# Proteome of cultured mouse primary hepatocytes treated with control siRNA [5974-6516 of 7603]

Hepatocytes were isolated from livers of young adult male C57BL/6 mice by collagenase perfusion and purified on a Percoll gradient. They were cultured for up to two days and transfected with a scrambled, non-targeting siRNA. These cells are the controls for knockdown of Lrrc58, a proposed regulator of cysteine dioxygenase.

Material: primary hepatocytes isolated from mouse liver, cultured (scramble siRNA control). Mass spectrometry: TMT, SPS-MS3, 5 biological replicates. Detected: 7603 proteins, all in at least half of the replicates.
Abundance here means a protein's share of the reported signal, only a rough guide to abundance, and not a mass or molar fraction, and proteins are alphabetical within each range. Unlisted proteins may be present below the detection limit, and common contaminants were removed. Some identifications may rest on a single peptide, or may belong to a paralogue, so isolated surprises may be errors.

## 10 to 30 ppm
* Akap12
* Ankib1
* Apol9b
* Bhlhe40
* Cbll1
* Cln3
* Cox19
* Fam8a1
* Mical3
* Phldb3
* Ppm1k
* Rnf25
* Slc17a3

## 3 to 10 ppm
* Abcc9
* Abhd17b
* Abracl
* Accs
* Acvr1b
* Acyp2
* Adamts1
* Adra1b
* Ago1
* Ak6
* Akap11
* Aktip
* Alg6
* Alpl
* Ambra1
* Ammecr1l
* Amn1
* Anapc10
* Anapc5
* Angptl3
* Ankrd40
* Antxr2
* Ap5s1
* Apaf1
* Arb2a
* Arhgap24
* Arhgap27
* Arhgef16
* Arid4a
* Ark2n
* Arl10
* Arnt
* Asah2
* Atad2
* Atg101
* Atn1
* Atp2c2
* B3galt6
* Bacc1
* Bach1
* Banp
* Bcl10
* Bcl7b
* Bltp1
* Bltp2
* Bpifa3
* Brat1
* Brca2
* Brpf1
* C2cd5
* Caap1
* Cachd1
* Camk1
* Camsap2
* Card6
* Caskin2
* Cbl
* Ccl2
* Cd38
* Cd99
* Cd99l2
* Cda
* Cdc26
* Cdc42ep4
* Cdcp1
* Cdk15
* Cdk2ap2
* Cdkl5
* Cdkn2b
* Cela2a
* Cep290
* Cers6
* Cfap20
* Cfap418
* Cfap47
* Chac1
* Chac2
* Chchd5
* Chd3
* Chek2
* Ciao2a
* Ciao2b
* Cic
* Cir1
* Clcn5
* Cldn1
* Cldn12
* Cmtr2
* Cnih4
* Cnpy4
* Col4a1
* Copz2
* Cpe
* Crls1
* Crocc
* Csrp2
* Cst3
* Ctbs
* Ctnnal1
* Cyb561
* Cyhr1
* Cyp2c69
* Cyp4f16
* Cyp4f17
* Cystm1
* Cyth2
* Dapk2
* Daxx
* Dcaf5
* Dck
* Dctn5
* Dda1
* Ddo
* Ddx19b
* Ddx55
* Dgcr2
* Dhdds
* Dhx34
* Dot1l
* Dpy19l3
* Dpysl3
* Drosha
* Dtnbp1
* Dus1l
* Dusp10
* Dusp22
* Dusp28
* Dvl2
* Dvl3
* E2f4
* Eda2r
* Efnb1
* Egln1
* Eif1a
* Eif2ak4
* Elmo2
* Emc10
* Ensa
* Entpd4
* Eny2
* Ep300
* Epha1
* Eri1
* Ess2
* Evc2
* Exoc6b
* Ext1
* Ext2
* Extl3
* Ezh1
* Fam20b
* Fam222b
* Fbln1
* Fbxl18
* Fbxo21
* Fbxo38
* Fbxo45
* Fcf1
* Fchsd1
* Fdx2
* Fer
* Fhip1b
* Fhod1
* Fig4
* Filip1l
* Fkbpl
* Fntb
* Fxyd1
* Gabpb1
* Gas8
* Gdpgp1
* Ghr
* Gid4
* Gimd1
* Gkn2
* Gm20498
* Gm4951
* Gm55359
* Gm7694
* Gmfg
* Gml2
* Gnptab
* Gorab
* Gpatch11
* Gpatch4
* Gpbp1
* Gpkow
* Gpr180
* Gprc5a
* Grpel2
* Gse1
* Gtf2h3
* H2bc21
* Haus8
* Helz
* Hic2
* Hmces
* Hmg20a
* Hmgb2
* Hnrnph3
* Hunk
* Hyal2
* Ifi27l2b
* Ifit2
* Ifit3b
* Igfals
* Ilrun
* Immp1l
* Inhbc
* Inpp4a
* Ints14
* Iqcb1
* Irf2
* Irf2bp2
* Jag1
* Josd2
* Kat2b
* Kat7
* Kct2
* Kiaa0319l
* Kin
* Klhl24
* Krt20
* Lage3
* Lats1
* Lbp
* Limd2
* Limk2
* Lipo3
* Lpin3
* Lrg1
* Ly75
* Lyrm7
* Maff
* Mafk
* Maged2
* Mal2
* Map1lc3a
* Map2k5
* Map2k7
* Marchf6
* Mast4
* Mcm2
* Mcoln1
* Mdc1
* Med25
* Med29
* Med31
* Med6
* Med8
* Mef2d
* Mettl5
* Mettl8
* Mettl9
* Mga
* Mideas
* Mief2
* Mier1
* Mindy3
* Mlh1
* Mmp14
* Mob3a
* Mob4
* Mon1a
* Mrc1
* Mrm1
* Mrtfa
* Mst1
* mt-Co3
* Mterf2
* Mthfr
* Mthfsd
* Mthfsl
* Mtmr6
* Mtrf1l
* Myl12a
* N4bp2l2
* Nacc1
* Nck2
* Ndrg3
* Ndufa1
* Neo1
* Nes
* Nfkbib
* Nfyb
* Ngrn
* Nhsl1
* Nipal1
* Nkapd1
* Nlrp2
* Nmrk1
* Nol7
* Nopchap1
* Nr1h4
* Nr2f6
* Nradd
* Nrbp2
* Nrde2
* Nrf1
* Nsd1
* Nsd2
* Nsmce2
* Nsun3
* Nsun6
* Nsun7
* Nudt1
* Nudt13
* Nup42
* Nxt1
* Oasl2
* Orm1
* Orm2
* Otud3
* Otud6b
* Pafah1b3
* Pank2
* Pard6b
* Pcif1
* Pdcd2l
* Pde4c
* Pex7
* Pglyrp2
* Phf10
* Phf2
* Phf8
* Pias4
* Pip4p1
* Pja1
* Pja2
* Pkn1
* Plcg2
* Pllp
* Plpp1
* Pnpla2
* Pnrc1
* Pold3
* Pole4
* Polg2
* Poll
* Polr1f
* Polr2f
* Pphln1
* Ppp1r2
* Ppp1r37
* Ppp4c
* Prelid3b
* Prkcg
* Prmt6
* Proz
* Psen2
* Pstk
* Ptpn3
* Pus7l
* Q3TEI4, Uncharacterized protein C15orf39 homolog
* Q3TQI7, Splicing factor C9orf78 homolog
* Q3U6N9, UPF0488 protein C8orf33 homolog
* Q8BGN9, Required for drug-induced death protein 1
* Q9D2X8, Uncharacterized protein C8orf76 homolog
* Rab11fip5
* Rabif
* Rad1
* Rad18
* Rassf1
* Rbfa
* Rbms2
* Rbmx2
* Rbsn
* Rchy1
* Rell1
* Rere
* Retreg3
* Rfc3
* Rft1
* Rfxap
* Rhbdf1
* Rhoq
* Rif1
* Rnase6
* Rnf139
* Rnf141
* Rnf144b
* Rnf170
* Rnf31
* Rnf5
* Rnpepl1
* Rpap1
* Rpp14
* Rrn3
* Rspry1
* Rsrp1
* Rubcn
* Rusc1
* Rwdd4
* S100a1
* Sac3d1
* Sap130
* Sap30l
* Scamp2
* Sdhaf1
* Sdk1
* Selenof
* Selenok
* Serac1
* Serinc1
* Sestd1
* Setd1a
* Setd6
* Setx
* Sft2d2
* Sgk3
* Sgsh
* Sh3bp5
* Slc16a3
* Slc16a6
* Slc17a5
* Slc25a28
* Slc25a30
* Slc25a39
* Slc26a6
* Slc35a4
* Slc41a2
* Slc43a1
* Slc4a7
* Slc7a5
* Smc5
* Smc6
* Smpd1
* Smpdl3b
* Smug1
* Snupn
* Snx17
* Snx24
* Spns1
* Ssh3
* Steep1
* Stk16
* Stxbp6
* Suds3
* Sulf1
* Tank
* Tarbp1
* Tbc1d12
* Tbrg1
* Tcf20
* Tead2
* Terf2
* Tfb2m
* Thoc7
* Timm17a
* Timm9
* Tle3
* Tlk2
* Tmem101
* Tmem106a
* Tmem143
* Tmem150a
* Tmem165
* Tmem181a
* Tmem192
* Tmem208
* Tmem30b
* Tmem65
* Tmem9
* Tmub1
* Tnfrsf23
* Tnks
* Tnrc6c
* Top3a
* Topors
* Tpcn1
* Tprn
* Tpte
* Trak2
* Trim12a
* Trim17
* Trim23
* Trim44
* Trim65
* Trpm7
* Tsc22d1
* Tssc4
* Tubg1
* Tvp23b
* Txnip
* Txnl4b
* Uaca
* Ubac1
* Ube2h
* Ubiad1
* Uimc1
* Ulk1
* Unkl
* Usf2
* Usp28
* Usp32
* Usp46
* Utp14b
* Uxs1
* Vamp4
* Vangl1
* Vldlr
* Vmp1
* Vps13b
* Vps37a
* Vrk2
* Vrk3
* Wbp4
* Wwc1
* Xirp2
* Yeats4
* Yju2
* Yod1
* Zbtb7a
* Zcchc7
* Zcrb1
* Zdhhc17
* Zdhhc20
* Zfhx2
* Zfp36l2
* Zfp384
* Zfp91
* Zfyve27
* Zfyve9
* Zmym4
* Znf385a
* Znf512
* Znf593
* Znf655
* Znhit3
* Zyg11b